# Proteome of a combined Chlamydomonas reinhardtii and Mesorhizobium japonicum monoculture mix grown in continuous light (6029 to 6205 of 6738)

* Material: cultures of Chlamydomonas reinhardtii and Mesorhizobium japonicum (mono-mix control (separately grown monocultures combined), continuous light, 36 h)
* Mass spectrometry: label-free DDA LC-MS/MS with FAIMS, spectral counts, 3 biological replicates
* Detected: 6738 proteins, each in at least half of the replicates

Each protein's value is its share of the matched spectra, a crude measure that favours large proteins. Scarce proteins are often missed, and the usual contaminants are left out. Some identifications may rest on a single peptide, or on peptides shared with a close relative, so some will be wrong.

6029. CHLRE_01g004550v5 SAM domain-containing protein from Chlamydomonas reinhardtii | 21 ppm
6030. WP_010910121.1 cobalt-precorrin-6A reductase from Mesorhizobium japonicum | 21 ppm
6031. WP_010910117.1 precorrin-3B synthase from Mesorhizobium japonicum | 21 ppm
6032. nuoH NADH-quinone oxidoreductase subunit H from Mesorhizobium japonicum | 21 ppm
6033. CHLRE_02g107350v5 AAA+ ATPase domain-containing protein from Chlamydomonas reinhardtii | 21 ppm
6034. WP_010909985.1 dimethylsulfonioproprionate lyase family protein from Mesorhizobium japonicum | 21 ppm
6035. WP_010909931.1 fumarylacetoacetate hydrolase family protein from Mesorhizobium japonicum | 21 ppm
6036. CHLRE_01g003050v5 Exocyst complex component Sec8 from Chlamydomonas reinhardtii | 21 ppm
6037. WP_044551090.1 fasciclin domain-containing protein from Mesorhizobium japonicum | 21 ppm
6038. WP_010909874.1 DUF2157 domain-containing protein from Mesorhizobium japonicum | 21 ppm
6039. CHLRE_01g007811v5 Uncharacterized protein from Chlamydomonas reinhardtii | 21 ppm
6040. CHLRE_01g007150v5 B30.2/SPRY domain-containing protein from Chlamydomonas reinhardtii | 21 ppm
6041. WP_010910309.1 cupin domain-containing protein from Mesorhizobium japonicum | 21 ppm
6042. CHLRE_01g007300v5 Metallo-beta-lactamase domain-containing protein from Chlamydomonas reinhardtii | 21 ppm
6043. WP_010909660.1 DUF922 domain-containing Zn-dependent protease from Mesorhizobium japonicum | 21 ppm
6044. WP_010910380.1 hypothetical protein from Mesorhizobium japonicum | 21 ppm
6045. clpP1 ATP-dependent Clp protease proteolytic subunit 1 from Mesorhizobium japonicum | 21 ppm
6046. WP_010909586.1 trehalose-phosphatase from Mesorhizobium japonicum | 21 ppm
6047. WP_010909513.1 proline iminopeptidase-family hydrolase from Mesorhizobium japonicum | 21 ppm
6048. WP_010909930.1 response regulator transcription factor from Mesorhizobium japonicum | 21 ppm
6049. CHLRE_17g707650v5 Uncharacterized protein from Chlamydomonas reinhardtii | 21 ppm
6050. WP_010909131.1 3-keto-5-aminohexanoate cleavage protein from Mesorhizobium japonicum | 21 ppm
6051. CHLRE_01g040100v5 R3H-associated N-terminal domain-containing protein from Chlamydomonas reinhardtii | 21 ppm
6052. CHLRE_17g707551v5 Uncharacterized protein from Chlamydomonas reinhardtii | 21 ppm
6053. WP_010910583.1 LysR family transcriptional regulator from Mesorhizobium japonicum | 21 ppm
6054. CHLRE_17g708050v5 Serine-threonine/tyrosine-protein kinase catalytic domain-containing protein from Chlamydomonas reinhardtii | 21 ppm
6055. CHLRE_17g711100v5 Bromo domain-containing protein from Chlamydomonas reinhardtii | 21 ppm
6056. CHLRE_01g040250v5 J domain-containing protein from Chlamydomonas reinhardtii | 21 ppm
6057. CHLRE_17g711900v5 Sulfotransferase from Chlamydomonas reinhardtii | 21 ppm
6058. CHLRE_17g716700v5 Ubiquitin-like domain-containing protein from Chlamydomonas reinhardtii | 21 ppm
6059. WP_010909120.1 molybdopterin-binding/glycosyltransferase family 2 protein from Mesorhizobium japonicum | 21 ppm
6060. CHLRE_17g716850v5 RING-type domain-containing protein from Chlamydomonas reinhardtii | 21 ppm
6061. CHLRE_17g717000v5 Lon N-terminal domain-containing protein from Chlamydomonas reinhardtii | 21 ppm
6062. CHLRE_17g717350v5 tRNA dimethylallyltransferase from Chlamydomonas reinhardtii | 21 ppm
6063. CHLRE_17g718500v5 Peptidase M11 gametolysin domain-containing protein from Chlamydomonas reinhardtii | 21 ppm
6064. CHLRE_17g718900v5 EF-hand domain-containing protein from Chlamydomonas reinhardtii | 21 ppm
6065. CHLRE_17g719250v5 CNNM transmembrane domain-containing protein from Chlamydomonas reinhardtii | 21 ppm
6066. CHLRE_01g040500v5 RING-type domain-containing protein from Chlamydomonas reinhardtii | 21 ppm
6067. CHLRE_01g041500v5 Uncharacterized protein from Chlamydomonas reinhardtii | 21 ppm
6068. CHLRE_17g699550v5 F5/8 type C domain-containing protein from Chlamydomonas reinhardtii | 21 ppm
6069. CHLRE_01g045150v5 PhoD-like phosphatase domain-containing protein from Chlamydomonas reinhardtii | 21 ppm
6070. CHLRE_01g046800v5 Uncharacterized protein from Chlamydomonas reinhardtii | 21 ppm
6071. CHLRE_01g049650v5 Kinesin motor domain-containing protein from Chlamydomonas reinhardtii | 21 ppm
6072. CHLRE_16g694704v5 SET domain-containing protein from Chlamydomonas reinhardtii | 21 ppm
6073. CHLRE_01g052400v5 CCB3 from Chlamydomonas reinhardtii | 21 ppm
6074. CHLRE_16g691215v5 Hikeshi-like domain-containing protein from Chlamydomonas reinhardtii | 21 ppm
6075. CHLRE_16g690991v5 EF-1-gamma C-terminal domain-containing protein from Chlamydomonas reinhardtii | 21 ppm
6076. CHLRE_16g689983v5 Cytochrome c synthesis 4 protein from Chlamydomonas reinhardtii | 21 ppm
6077. CHLRE_16g688650v5 Uncharacterized protein from Chlamydomonas reinhardtii | 21 ppm
6078. CHLRE_07g325743v5 Glutaredoxin from Chlamydomonas reinhardtii | 21 ppm
6079. CHLRE_16g686501v5 GPI inositol-deacylase from Chlamydomonas reinhardtii | 21 ppm
6080. CHLRE_16g686500v5 Acid phosphatase from Chlamydomonas reinhardtii | 21 ppm
6081. CHLRE_16g686286v5 Uncharacterized protein from Chlamydomonas reinhardtii | 21 ppm
6082. CHLRE_16g685165v5 Uncharacterized protein from Chlamydomonas reinhardtii | 21 ppm
6083. CHLRE_01g039950v5 Major facilitator superfamily (MFS) profile domain-containing protein from Chlamydomonas reinhardtii | 21 ppm
6084. CHLRE_17g721150v5 Uncharacterized protein from Chlamydomonas reinhardtii | 21 ppm
6085. CHLRE_01g039400v5 AB hydrolase-1 domain-containing protein from Chlamydomonas reinhardtii | 21 ppm
6086. CHLRE_01g031600v5 Transmembrane protein 230 from Chlamydomonas reinhardtii | 21 ppm
6087. CHLRE_01g020050v5 Uncharacterized protein from Chlamydomonas reinhardtii | 21 ppm
6088. WP_010909059.1 glycosyltransferase family 39 protein from Mesorhizobium japonicum | 21 ppm
6089. hfq RNA-binding protein Hfq from Mesorhizobium japonicum | 21 ppm
6090. CHLRE_24g755647v5 C3H1-type domain-containing protein from Chlamydomonas reinhardtii | 21 ppm
6091. CHLRE_01g020182v5 3'-5' exonuclease domain-containing protein from Chlamydomonas reinhardtii | 21 ppm
6092. CHLRE_18g748747v5 Uncharacterized protein from Chlamydomonas reinhardtii | 21 ppm
6093. CHLRE_17g747897v5 Fibrous sheath-interacting protein 1 from Chlamydomonas reinhardtii | 21 ppm
6094. CHLRE_01g024251v5 ATP-dependent helicase HrpB from Chlamydomonas reinhardtii | 21 ppm
6095. CHLRE_01g026300v5 Uncharacterized protein from Chlamydomonas reinhardtii | 21 ppm
6096. CHLRE_01g027900v5 HVA22-like protein from Chlamydomonas reinhardtii | 21 ppm
6097. CHLRE_17g745447v5 Protein kinase domain-containing protein from Chlamydomonas reinhardtii | 21 ppm
6098. CHLRE_17g744847v5 Uncharacterized protein from Chlamydomonas reinhardtii | 21 ppm
6099. CHLRE_01g028950v5 Rhodanese domain-containing protein from Chlamydomonas reinhardtii | 21 ppm
6100. CHLRE_01g031200v5 Signal recognition particle 14 kDa protein from Chlamydomonas reinhardtii | 21 ppm
6101. CHLRE_17g739850v5 Dynein axonemal assembly factor 11-like CS domain-containing protein from Chlamydomonas reinhardtii | 21 ppm
6102. CHLRE_17g723750v5 Uncharacterized protein from Chlamydomonas reinhardtii | 21 ppm
6103. CHLRE_17g738000v5 Uncharacterized protein from Chlamydomonas reinhardtii | 21 ppm
6104. CHLRE_17g737000v5 Uncharacterized protein from Chlamydomonas reinhardtii | 21 ppm
6105. CHLRE_01g034150v5 Cation/H+ exchanger domain-containing protein from Chlamydomonas reinhardtii | 21 ppm
6106. CHLRE_17g735400v5 Subunit of the ESCRT-III complex from Chlamydomonas reinhardtii | 21 ppm
6107. CHLRE_01g035450v5 Uncharacterized protein from Chlamydomonas reinhardtii | 21 ppm
6108. CHLRE_17g733150v5 histidine kinase from Chlamydomonas reinhardtii | 21 ppm
6109. CHLRE_17g732650v5 BEACH domain-containing protein from Chlamydomonas reinhardtii | 21 ppm
6110. CHLRE_01g037050v5 Uncharacterized protein from Chlamydomonas reinhardtii | 21 ppm
6111. CHLRE_01g037900v5 Helicase C-terminal domain-containing protein from Chlamydomonas reinhardtii | 21 ppm
6112. CHLRE_01g038000v5 non-specific serine/threonine protein kinase from Chlamydomonas reinhardtii | 21 ppm
6113. CHLRE_17g729950v5 sulfiredoxin from Chlamydomonas reinhardtii | 21 ppm
6114. CHLRE_17g729700v5 Trafficking protein particle complex subunit 11 domain-containing protein from Chlamydomonas reinhardtii | 21 ppm
6115. CHLRE_01g038100v5 Uncharacterized protein from Chlamydomonas reinhardtii | 21 ppm
6116. CHLRE_17g723850v5 Seipin from Chlamydomonas reinhardtii | 21 ppm
6117. WP_010910390.1 sugar phosphate isomerase/epimerase from Mesorhizobium japonicum | 21 ppm
6118. WP_010914746.1 sarcosine oxidase subunit alpha from Mesorhizobium japonicum | 21 ppm
6119. WP_010910595.1 nucleoside hydrolase from Mesorhizobium japonicum | 21 ppm
6120. CHLRE_01g059252v5 Uncharacterized protein from Chlamydomonas reinhardtii | 21 ppm
6121. WP_044548345.1 GNAT family N-acetyltransferase from Mesorhizobium japonicum | 21 ppm
6122. WP_044548270.1 hypothetical protein from Mesorhizobium japonicum | 21 ppm
6123. WP_044548183.1 hypothetical protein from Mesorhizobium japonicum | 21 ppm
6124. WP_044548111.1 GntR family transcriptional regulator from Mesorhizobium japonicum | 21 ppm
6125. WP_044547899.1 DUF1638 domain-containing protein from Mesorhizobium japonicum | 21 ppm
6126. WP_044547806.1 phytoene/squalene synthase family protein from Mesorhizobium japonicum | 21 ppm
6127. WP_044547733.1 class I SAM-dependent methyltransferase from Mesorhizobium japonicum | 21 ppm
6128. WP_044547671.1 trehalose-6-phosphate synthase from Mesorhizobium japonicum | 21 ppm
6129. WP_044547570.1 hypothetical protein from Mesorhizobium japonicum | 21 ppm
6130. WP_044547466.1 threonine ammonia-lyase IlvA from Mesorhizobium japonicum | 21 ppm
6131. murI Glutamate racemase from Mesorhizobium japonicum | 21 ppm
6132. WP_010915856.1 PLP-dependent aminotransferase family protein from Mesorhizobium japonicum | 21 ppm
6133. WP_010915828.1 ABC transporter substrate-binding protein from Mesorhizobium japonicum | 21 ppm
6134. WP_010915734.1 heme-binding protein from Mesorhizobium japonicum | 21 ppm
6135. WP_010915728.1 ABC transporter substrate-binding protein from Mesorhizobium japonicum | 21 ppm
6136. WP_010915648.1 FAD-dependent oxidoreductase from Mesorhizobium japonicum | 21 ppm
6137. WP_010915615.1 YbaK/EbsC family protein from Mesorhizobium japonicum | 21 ppm
6138. WP_010915614.1 helix-turn-helix transcriptional regulator from Mesorhizobium japonicum | 21 ppm
6139. tdh L-threonine 3-dehydrogenase from Mesorhizobium japonicum | 21 ppm
6140. WP_010915480.1 dihydrofolate reductase family protein from Mesorhizobium japonicum | 21 ppm
6141. WP_010915438.1 helix-turn-helix domain-containing GNAT family N-acetyltransferase from Mesorhizobium japonicum | 21 ppm
6142. WP_010915106.1 porin from Mesorhizobium japonicum | 21 ppm
6143. WP_010915033.1 cupin domain-containing protein from Mesorhizobium japonicum | 21 ppm
6144. WP_010915005.1 haloacid dehalogenase type II from Mesorhizobium japonicum | 21 ppm
6145. WP_010914946.1 sulfotransferase family protein from Mesorhizobium japonicum | 21 ppm
6146. WP_010914931.1 MBL fold metallo-hydrolase from Mesorhizobium japonicum | 21 ppm
6147. WP_010914918.1 VOC family protein from Mesorhizobium japonicum | 21 ppm
6148. WP_010914896.1 SURF1 family protein from Mesorhizobium japonicum | 21 ppm
6149. WP_010914854.1 phytanoyl-CoA dioxygenase family protein from Mesorhizobium japonicum | 21 ppm
6150. WP_044548348.1 EAL domain-containing protein from Mesorhizobium japonicum | 21 ppm
6151. WP_044548373.1 thioredoxin family protein from Mesorhizobium japonicum | 21 ppm
6152. WP_044548439.1 pyridoxal phosphate-dependent aminotransferase from Mesorhizobium japonicum | 21 ppm
6153. WP_052292075.1 ABATE domain-containing protein from Mesorhizobium japonicum | 21 ppm
6154. WP_244420872.1 recombinase family protein from Mesorhizobium japonicum | 21 ppm
6155. WP_244420860.1 hypothetical protein from Mesorhizobium japonicum | 21 ppm
6156. WP_244420852.1 FAD-dependent monooxygenase from Mesorhizobium japonicum | 21 ppm
6157. WP_244420810.1 hypothetical protein from Mesorhizobium japonicum | 21 ppm
6158. WP_244420802.1 hypothetical protein from Mesorhizobium japonicum | 21 ppm
6159. WP_244420723.1 substrate-binding domain-containing protein from Mesorhizobium japonicum | 21 ppm
6160. WP_244420691.1 MarR family winged helix-turn-helix transcriptional regulator from Mesorhizobium japonicum | 21 ppm
6161. WP_197535291.1 hypothetical protein from Mesorhizobium japonicum | 21 ppm
6162. WP_167316206.1 hypothetical protein from Mesorhizobium japonicum | 21 ppm
6163. WP_157866100.1 hypothetical protein from Mesorhizobium japonicum | 21 ppm
6164. WP_080512116.1 ABC transporter ATP-binding protein/permease from Mesorhizobium japonicum | 21 ppm
6165. WP_080512062.1 metallophosphoesterase from Mesorhizobium japonicum | 21 ppm
6166. WP_080511811.1 ABC transporter permease from Mesorhizobium japonicum | 21 ppm
6167. WP_044552272.1 ATP-binding protein from Mesorhizobium japonicum | 21 ppm
6168. WP_044548501.1 phage tail protein from Mesorhizobium japonicum | 21 ppm
6169. WP_044551609.1 NAD(P)H-binding protein from Mesorhizobium japonicum | 21 ppm
6170. WP_044551399.1 helix-turn-helix domain-containing protein from Mesorhizobium japonicum | 21 ppm
6171. WP_044551235.1 M81 family metallopeptidase from Mesorhizobium japonicum | 21 ppm
6172. WP_044551163.1 ABC transporter ATP-binding protein from Mesorhizobium japonicum | 21 ppm
6173. WP_044551110.1 xanthine dehydrogenase molybdopterin binding subunit from Mesorhizobium japonicum | 21 ppm
6174. mscL1 Large-conductance mechanosensitive channel 1 from Mesorhizobium japonicum | 21 ppm
6175. WP_044550868.1 SDR family NAD(P)-dependent oxidoreductase from Mesorhizobium japonicum | 21 ppm
6176. WP_044550820.1 YegJ family protein from Mesorhizobium japonicum | 21 ppm
6177. WP_044550400.1 hypothetical protein from Mesorhizobium japonicum | 21 ppm
6178. WP_044549438.1 DUF763 domain-containing protein from Mesorhizobium japonicum | 21 ppm
6179. WP_044548943.1 helix-turn-helix domain-containing protein from Mesorhizobium japonicum | 21 ppm
6180. WP_044548679.1 cytochrome c family protein from Mesorhizobium japonicum | 21 ppm
6181. WP_044548661.1 hypothetical protein from Mesorhizobium japonicum | 21 ppm
6182. WP_010914786.1 GntR family transcriptional regulator from Mesorhizobium japonicum | 21 ppm
6183. anmK Anhydro-N-acetylmuramic acid kinase from Mesorhizobium japonicum | 21 ppm
6184. CHLRE_07g332050v5 Uncharacterized protein from Chlamydomonas reinhardtii | 21 ppm
6185. WP_010914685.1 sugar phosphate isomerase/epimerase from Mesorhizobium japonicum | 21 ppm
6186. WP_010912330.1 hypothetical protein from Mesorhizobium japonicum | 21 ppm
6187. WP_010912197.1 hypothetical protein from Mesorhizobium japonicum | 21 ppm
6188. rlmH Ribosomal RNA large subunit methyltransferase H from Mesorhizobium japonicum | 21 ppm
6189. WP_010912109.1 murein hydrolase activator EnvC from Mesorhizobium japonicum | 21 ppm
6190. CHLRE_17g708600v5 Histone H2B from Chlamydomonas reinhardtii | 21 ppm
6191. WP_010911808.1 class II aldolase/adducin family protein from Mesorhizobium japonicum | 21 ppm
6192. ugpC sn-glycerol-3-phosphate import ATP-binding protein UgpC from Mesorhizobium japonicum | 21 ppm
6193. fbpC Fe(3+) ions import ATP-binding protein FbpC from Mesorhizobium japonicum | 21 ppm
6194. WP_010911651.1 tagatose-bisphosphate aldolase from Mesorhizobium japonicum | 21 ppm
6195. WP_010911650.1 helix-turn-helix domain-containing protein from Mesorhizobium japonicum | 21 ppm
6196. WP_010911596.1 zinc-binding alcohol dehydrogenase family protein from Mesorhizobium japonicum | 21 ppm
6197. WP_010911538.1 glycosyltransferase family 4 protein from Mesorhizobium japonicum | 21 ppm
6198. WP_010911470.1 YdeI/OmpD-associated family protein from Mesorhizobium japonicum | 21 ppm
6199. WP_010911467.1 NUDIX hydrolase from Mesorhizobium japonicum | 21 ppm
6200. WP_010911423.1 sarcosine oxidase subunit delta from Mesorhizobium japonicum | 21 ppm
6201. WP_010911421.1 sarcosine oxidase subunit gamma from Mesorhizobium japonicum | 21 ppm
6202. WP_010911384.1 GMC family oxidoreductase from Mesorhizobium japonicum | 21 ppm
6203. CHLRE_01g071662v5 Acetyl-coenzyme A synthetase from Chlamydomonas reinhardtii | 21 ppm
6204. gmhB D-glycero-beta-D-manno-heptose-1,7-bisphosphate 7-phosphatase from Mesorhizobium japonicum | 21 ppm
6205. WP_010911010.1 Lrp/AsnC family transcriptional regulator from Mesorhizobium japonicum | 21 ppm